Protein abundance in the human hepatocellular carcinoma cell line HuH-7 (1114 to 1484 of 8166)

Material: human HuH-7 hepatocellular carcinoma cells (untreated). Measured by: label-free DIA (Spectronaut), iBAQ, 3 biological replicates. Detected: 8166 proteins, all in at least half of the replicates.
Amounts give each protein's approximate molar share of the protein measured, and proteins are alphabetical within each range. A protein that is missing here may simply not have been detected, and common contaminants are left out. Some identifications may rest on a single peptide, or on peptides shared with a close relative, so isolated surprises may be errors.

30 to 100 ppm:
  ABCD3
  ABCF1
  ABHD12
  ACADM
  ACADVL
  ACBD3
  ACIN1
  ACO1
  ACOT1
  ACOT13
  ACTR1A
  ACY1
  ADAR
  ADISSP
  ADSL
  AGFG2
  AGMAT
  AKR1B1
  AKR7A2
  ALDH9A1
  AP2B1
  AP2M1
  AP2S1
  AP3S1
  APEH
  ARF5
  ARF6
  ARFGAP1
  ARHGAP1
  ARL1
  ARPC5L
  ARPP19
  ARSL
  ASPH
  ATG12
  ATG16L1
  ATP2B1
  ATP5MJ
  ATP5PF
  ATP6V1B2
  BACC1
  BAG2
  BAG3
  BAX
  BCCIP
  BLVRA
  BPNT1
  BTF3L4
  BZW2
  C11orf54
  CAMK2D
  CAT
  CBFB
  CBR1
  CBX1
  CCAR2
  CCDC25
  CCDC47
  CCL20
  CD2BP2
  CDC34
  CDC42EP1
  CDC5L
  CDK2
  CHCHD3
  CHLSN
  CHMP1A
  CHMP1B
  CLTB
  CLU
  CMC1
  COLGALT1
  COMMD5
  COPS2
  COPS4
  COQ6
  COX20
  COX5A
  CPNE3
  CPSF7
  CRK
  CSDE1
  CSNK2B
  CTNND1
  CTPS1
  CYC1
  DBNL
  DCTN3
  DCUN1D5
  DDI2
  DDRGK1
  DDX19A
  DDX46
  DFFA
  DIABLO
  DKC1
  DLST
  DNAJC3
  DNAJC7
  DPM1
  DPM3
  DPYSL5
  DYNC1I2
  ECHDC1
  EDC4
  EFCAB13
  EFHD2
  EHD1
  EHD4
  EIF2A
  EIF3M
  EIF5B
  ELP1
  EMC7
  EMG1
  ENY2
  ERO1A
  EXOSC4
  EXOSC6
  F11R
  FAF2
  FAM114A1
  FAM162A
  FBLIM1
  FDFT1
  FTH1
  FXR1
  FXR2
  GABARAPL2
  GALK1
  GCHFR
  GFUS
  GIPC1
  GLDC
  GLS
  GLUL
  GMDS
  GMPPB
  GMPR2
  GNPDA1
  GNPNAT1
  GPD2
  GPS1
  GSN
  GSTM2
  GTF2F2
  GYG1
  HAS1
  HAT1
  HCCS
  HEXIM1
  HIBADH
  HIP1R
  HMGN1
  HNMT
  HSD17B12
  HSDL2
  IARS2
  IDE
  IDH3B
  IER3IP1
  IL18
  ILK
  IPO4
  IPO7
  IST1
  ITGAV
  KGD4
  KLC2
  KPNA4
  L1RE1
  LAMP2
  LARP4
  LARS1
  LBR
  LLPH
  LONP1
  LPP
  LSM1
  LSM2
  LSM7
  LTA4H
  LUC7L
  LYPLA1
  MAN1A1
  MAP2K2
  MARCHF5
  MAT2B
  MAVS
  MCCC2
  MCTS1
  ME1
  ME2
  MESD
  MLEC
  MOGS
  MPDU1
  MRPL12
  MRPL13
  MRPL23
  MRPL41
  MRPL54
  MRPS23
  MRPS28
  MRPS7
  MSI2
  MTA2
  MTAP
  MTDH
  MYO1B
  NAA10
  NAA15
  NADK2
  NCLN
  NDUFAF2
  NDUFS5
  NDUFV1
  NDUFV2
  NEU1
  NFU1
  NIT2
  NKRF
  NLN
  NOP10
  NPM3
  NSDHL
  NUFIP2
  NUP43
  NUP50
  NUP93
  OCIAD1
  OXSR1
  PAFAH1B1
  PCYOX1
  PDCD6
  PDIA5
  PDXDC1
  PFAS
  PFDN5
  PFN2
  PGP
  PHF5A
  PLEC
  PLEK
  PLOD2
  PMM2
  PMVK
  PNN
  POLA1
  POLDIP2
  PPHLN1
  PPID
  PPIH
  PPM1G
  PPP1CB
  PPP1R12A
  PPP1R14B
  PPP1R2
  PPP1R7
  PPP2R2A
  PPP6C
  PREP
  PRKAR2A
  PRKRA
  PRPF40A
  PRPF8
  PRRC1
  PSMF1
  PTPN11
  PTRH2
  PTRHD1
  PUDP
  QKI
  RAB11B
  RAB32
  RAB8B
  RAE1
  RBM12
  RBM8A
  RCN1
  RCN2
  RECQL
  RFC4
  RNPEP
  RPA1
  RRM2
  RRS1
  SAFB
  SALL2
  SARS1
  SBDS
  SCAMP2
  SCD
  SCP2
  SCRN1
  SDC4
  SDCBP
  SDHA
  SF3A2
  SFN
  SGTA
  SLC25A4
  SLC7A5
  SLK
  SMAP
  SMC2
  SMN1
  SNAP29
  SNRNP200
  SNRNP40
  SNRPB2
  SNRPC
  SNTB1
  SNW1
  SNX12
  SNX5
  SORD
  SPATS2L
  SPCS3
  SPR
  SRP68
  SRRM2
  SSR3
  STARD10
  STT3B
  SUPT16H
  SUPT4H1
  TCAF1
  TCERG1
  TGM2
  THRAP3
  TIAL1
  TIMM13
  TIMM9
  TM9SF2
  TM9SF4
  TMEM256
  TMEM43
  TMEM97
  TMSB4X
  TNPO1
  TOMM40
  TOP2A
  TPD52
  TPM1
  TPP2
  TRAPPC3
  TSG101
  TTC9C
  TXLNA
  TYMS
  UAP1
  UBE2C
  UBE2T
  UBL5
  UFC1
  UFD1
  UGGT1
  UMPS
  UQCRQ
  UROD
  USP10
  UTP18
  VBP1
  VPS29
  VPS35
  VPS4B
  WARS1
  WBP11
  XPO1
  YTHDF3